## Serine hydroxymethyltransferase (glyA), Rhizobium favelukesii

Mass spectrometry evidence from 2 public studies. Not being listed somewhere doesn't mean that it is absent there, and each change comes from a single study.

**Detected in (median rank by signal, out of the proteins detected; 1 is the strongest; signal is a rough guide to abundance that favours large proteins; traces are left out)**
- cultured cells [no. 31 of 3300 (1 study)]

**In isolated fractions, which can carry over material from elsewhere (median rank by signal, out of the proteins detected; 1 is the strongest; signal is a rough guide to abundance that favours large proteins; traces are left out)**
- cultured cells, cytosol [no. 47 of 1800 (1 study)]
- cultured cells, culture medium [no. 110 of 1000 (1 study)]
- cultured cells, membranes [no. 500 of 2800 (1 study)]